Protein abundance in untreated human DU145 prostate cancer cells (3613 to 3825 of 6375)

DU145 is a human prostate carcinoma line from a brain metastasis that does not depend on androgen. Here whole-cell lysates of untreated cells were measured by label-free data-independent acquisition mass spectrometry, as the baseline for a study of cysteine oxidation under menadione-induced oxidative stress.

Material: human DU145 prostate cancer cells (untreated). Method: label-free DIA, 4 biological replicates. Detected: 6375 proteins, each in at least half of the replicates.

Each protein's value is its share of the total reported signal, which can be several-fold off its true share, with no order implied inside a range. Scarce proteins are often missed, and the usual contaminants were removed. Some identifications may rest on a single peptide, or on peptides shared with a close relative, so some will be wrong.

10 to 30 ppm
- AAGAB, Alpha- and gamma-adaptin-binding protein p34
- AATF, Protein AATF
- ABCC4, ATP-binding cassette sub-family C member 4
- ABR, Active breakpoint cluster region-related protein
- ABRAXAS2, BRISC complex subunit Abraxas 2
- ACAA1, 3-ketoacyl-CoA thiolase, peroxisomal
- ACTR1B, Beta-centractin
- ADA, Adenosine deaminase
- ADO, 2-aminoethanethiol dioxygenase
- ADPGK, ADP-dependent glucokinase
- AGO2, Protein argonaute-2
- AKAP1, A-kinase anchor protein 1, mitochondrial
- ANAPC2, Anaphase-promoting complex subunit 2
- ANGPTL1, Angiopoietin-related protein 1
- ANKZF1, tRNA endonuclease ANKZF1
- APBB2, Amyloid beta precursor protein binding family B member 2
- ARFGAP3, ADP-ribosylation factor GTPase-activating protein 3
- ARFIP1, Arfaptin-1
- ARHGEF26, Rho guanine nucleotide exchange factor 26
- ARHGEF5, Rho guanine nucleotide exchange factor 5
- ARID1A, AT-rich interactive domain-containing protein 1A
- ARPC1A, Actin-related protein 2/3 complex subunit 1A
- ASCC2, Activating signal cointegrator 1 complex subunit 2
- ATAD1, Outer mitochondrial transmembrane helix translocase
- ATP13A1, Endoplasmic reticulum transmembrane helix translocase
- ATXN3, Ataxin-3
- B4GAT1, Beta-1,4-glucuronyltransferase 1
- BAG1, BAG family molecular chaperone regulator 1
- BCL9L, B-cell CLL/lymphoma 9-like protein
- BCS1L, Mitochondrial chaperone BCS1
- BLOC1S4, Biogenesis of lysosome-related organelles complex 1 subunit 4
- BNIP2, BCL2/adenovirus E1B 19 kDa protein-interacting protein 2
- BORCS5, BLOC-1-related complex subunit 5
- BRAP, BRCA1-associated protein
- BRK1, Protein BRICK1
- C3, Complement C3
- CASC3, Protein CASC3
- CCDC137, Coiled-coil domain-containing protein 137
- CDC16, Cell division cycle protein 16 homolog
- CDC23, Cell division cycle protein 23 homolog
- CDC26, Anaphase-promoting complex subunit CDC26
- CDKAL1, Threonylcarbamoyladenosine tRNA methylthiotransferase
- CENPF, Centromere protein F
- CERT1, Ceramide transfer protein
- CETN2, Centrin-2
- CHAF1B, Chromatin assembly factor 1 subunit B
- CHRAC1, Chromatin accessibility complex protein 1
- CHURC1, Protein Churchill
- CLMN, Calmin
- CLU, Clusterin
- COX17, Cytochrome c oxidase copper chaperone
- CSRP2, Cysteine and glycine-rich protein 2
- CUL5, Cullin-5
- DCXR, L-xylulose reductase
- DIS3, Exosome complex exonuclease RRP44
- DNTTIP1, Deoxynucleotidyltransferase terminal-interacting protein 1
- DPF2, Zinc finger protein ubi-d4
- DYNLL1, Dynein light chain 1, cytoplasmic
- EAPP, E2F-associated phosphoprotein
- EIF2D, Eukaryotic translation initiation factor 2D
- ELMO3, Engulfment and cell motility protein 3
- EMC3, ER membrane protein complex subunit 3
- EOGT, EGF domain-specific O-linked N-acetylglucosamine transferase
- EPS8L1, Epidermal growth factor receptor kinase substrate 8-like protein 1
- ERAL1, GTPase Era, mitochondrial
- FAHD2A, Oxaloacetate tautomerase FAHD2A, mitochondrial
- FAR1, Fatty acyl-CoA reductase 1
- FBP1, Fructose-1,6-bisphosphatase 1
- FCHO2, F-BAR domain only protein 2
- FIRRM, FIGNL1-interacting regulator of recombination and mitosis
- FITM2, Acyl-coenzyme A diphosphatase FITM2
- GALNT1, Polypeptide N-acetylgalactosaminyltransferase 1
- GALNT7, N-acetylgalactosaminyltransferase 7
- GBP2, Guanylate-binding protein 2
- GEMIN6, Gem-associated protein 6
- GM2A, Ganglioside GM2 activator
- GNAQ, Guanine nucleotide-binding protein G(q) subunit alpha
- GNG12, Guanine nucleotide-binding protein G(I)/G(S)/G(O) subunit gamma-12
- GNG5, Guanine nucleotide-binding protein G(I)/G(S)/G(O) subunit gamma-5
- GOLGA3, Golgin subfamily A member 3
- GOLT1B, Vesicle transport protein GOT1B
- GPATCH2, G patch domain-containing protein 2
- GTF3C2, General transcription factor 3C polypeptide 2
- HINT3, Adenosine 5'-monophosphoramidase HINT3
- HIP1R, Huntingtin-interacting protein 1-related protein
- HMGCL, Hydroxymethylglutaryl-CoA lyase, mitochondrial
- HMMR, Hyaluronan mediated motility receptor
- IL6ST, Interleukin-6 receptor subunit beta
- INTS11, Integrator complex subunit 11
- INTS7, Integrator complex subunit 7
- IRF2BP1, Interferon regulatory factor 2-binding protein 1
- ITGB5, Integrin beta-5
- JAGN1, Protein jagunal homolog 1
- JUN, Transcription factor Jun
- KLC2, Kinesin light chain 2
- KNOP1, Lysine-rich nucleolar protein 1
- KRI1, Protein KRI1 homolog
- LMAN2L, VIP36-like protein
- LRRC57, Leucine-rich repeat-containing protein 57
- LYRM4, LYR motif-containing protein 4
- MAML2, Mastermind-like protein 2
- MANEA, Glycoprotein endo-alpha-1,2-mannosidase
- MAP4K5, Mitogen-activated protein kinase kinase kinase kinase 5
- MAPKAPK2, MAP kinase-activated protein kinase 2
- MARCHF5, E3 ubiquitin-protein ligase MARCHF5
- MBIP, MAP3K12-binding inhibitory protein 1
- MBOAT2, Membrane-bound glycerophospholipid O-acyltransferase 2
- MED4, Mediator of RNA polymerase II transcription subunit 4
- MIPEP, Mitochondrial intermediate peptidase
- MKLN1, Muskelin
- MOCOS, Molybdenum cofactor sulfurase
- MOCS3, Adenylyltransferase and sulfurtransferase MOCS3
- MRM3, rRNA methyltransferase 3, mitochondrial
- MRPL16, Large ribosomal subunit protein uL16m
- MRPL55, Large ribosomal subunit protein mL55
- MTA1, Metastasis-associated protein MTA1
- MTMR2, Phosphatidylinositol-3,5-bisphosphate 3-phosphatase MTMR2
- MTR, Methionine synthase
- MVB12A, Multivesicular body subunit 12A
- MYO9B, Unconventional myosin-IXb
- NAGA, Alpha-N-acetylgalactosaminidase
- NECTIN1, Nectin-1
- NFIC, Nuclear factor 1 C-type
- NMI, N-myc-interactor
- NMNAT1, Nicotinamide/nicotinic acid mononucleotide adenylyltransferase 1
- NOL3, Nucleolar protein 3
- NOL9, Polynucleotide 5'-hydroxyl-kinase NOL9
- NRP1, Neuropilin-1
- NSMCE1, Non-structural maintenance of chromosomes element 1 homolog
- NUDCD3, NudC domain-containing protein 3
- NUDT4B, Diphosphoinositol polyphosphate phosphohydrolase NUDT4B
- OSBPL11, Oxysterol-binding protein-related protein 11
- OSTC, Oligosaccharyltransferase complex subunit OSTC
- PARVA, Alpha-parvin
- PBRM1, Protein polybromo-1
- PDCL, Phosducin-like protein
- PDS5B, Sister chromatid cohesion protein PDS5 homolog B
- PELO, Protein pelota homolog
- PEX11B, Peroxisomal membrane protein 11B
- PEX13, Peroxisomal membrane protein PEX13
- PGGT1B, Geranylgeranyl transferase type-1 subunit beta
- PHPT1, 14 kDa phosphohistidine phosphatase
- PLK1, Serine/threonine-protein kinase PLK1
- PNPLA6, Patatin-like phospholipase domain-containing protein 6
- PPP1R3D, Protein phosphatase 1 regulatory subunit 3D
- PPP1R9B, Neurabin-2
- PPP4R3B, Serine/threonine-protein phosphatase 4 regulatory subunit 3B
- PTP4A1, Protein tyrosine phosphatase type IVA 1
- PTPRE, Receptor-type tyrosine-protein phosphatase epsilon
- PXMP2, Peroxisomal membrane protein 2
- PYGM, Glycogen phosphorylase, muscle form
- RANBP9, Ran-binding protein 9
- RAP1GAP2, Rap1 GTPase-activating protein 2
- RBIS, Ribosomal biogenesis factor
- RBM24/RBM38, RNA-binding protein 24
- REEP3, Receptor expression-enhancing protein 3
- RELB, Transcription factor RelB
- RHOB, Rho-related GTP-binding protein RhoB
- RHOF, Rho-related GTP-binding protein RhoF
- ROCK2, Rho-associated protein kinase 2
- RPP25L, Ribonuclease P protein subunit p25-like protein
- RPUSD2, Pseudouridylate synthase RPUSD2
- RSL24D1, Probable ribosome biogenesis protein RLP24
- SCAMP1, Secretory carrier-associated membrane protein 1
- SDF2L1, Stromal cell-derived factor 2-like protein 1
- SHPK, Sedoheptulokinase
- SLC15A4, Solute carrier family 15 member 4
- SLC35F6, Solute carrier family 35 member F6
- SMARCAD1, SWI/SNF-related matrix-associated actin-dependent regulator of chromatin subfamily A containing DEAD/H box 1
- SMIM20, Small integral membrane protein 20
- SNF8, Vacuolar-sorting protein SNF8
- SNUPN, Snurportin-1
- SNX21, Sorting nexin-21
- SP100, Nuclear autoantigen Sp-100
- SPATS2, Spermatogenesis-associated serine-rich protein 2
- SPCS1, Signal peptidase complex subunit 1
- STX12, Syntaxin-12
- SYNE1, Nesprin-1
- TMBIM6, Bax inhibitor 1
- TMED7, Transmembrane emp24 domain-containing protein 7
- TMEM50A, Transmembrane protein 50A
- TMEM63B, Mechanosensitive cation channel TMEM63B
- TMEM9, Proton-transporting V-type ATPase complex assembly regulator TMEM9
- TNIP1, TNFAIP3-interacting protein 1
- TOR4A, Torsin-4A
- TOX4, TOX high mobility group box family member 4
- TP53RK, EKC/KEOPS complex subunit TP53RK
- TRMT61A, tRNA (adenine(58)-N(1))-methyltransferase catalytic subunit TRMT61A
- TRNP1, TMF-regulated nuclear protein 1
- TSR3, 18S rRNA aminocarboxypropyltransferase
- TUBGCP3, Gamma-tubulin complex component 3
- UBE2E2, Ubiquitin-conjugating enzyme E2 E2
- UBE4B, Ubiquitin conjugation factor E4 B
- UBIAD1, UbiA prenyltransferase domain-containing protein 1
- UBR5, E3 ubiquitin-protein ligase UBR5
- UNG, Uracil-DNA glycosylase
- UQCC1, Ubiquinol-cytochrome c reductase complex assembly factor 1
- UQCRB, Cytochrome b-c1 complex subunit 7
- USP12/USP46, Ubiquitin carboxyl-terminal hydrolase 12
- USP4, Ubiquitin carboxyl-terminal hydrolase 4
- UTP25, U3 small nucleolar RNA-associated protein 25 homolog
- VIRMA, Protein virilizer homolog
- VMP1, Vacuole membrane protein 1
- VPS16, Vacuolar protein sorting-associated protein 16 homolog
- VPS18, Vacuolar protein sorting-associated protein 18 homolog
- VPS26B, Vacuolar protein sorting-associated protein 26B
- VPS53, Vacuolar protein sorting-associated protein 53 homolog
- WASHC4, WASH complex subunit 4
- WDR44, WD repeat-containing protein 44
- WDR46, WD repeat-containing protein 46
- YIF1A, Protein YIF1A
- ZC3H18, Zinc finger CCCH domain-containing protein 18
- ZFP91, E3 ubiquitin-protein ligase ZFP91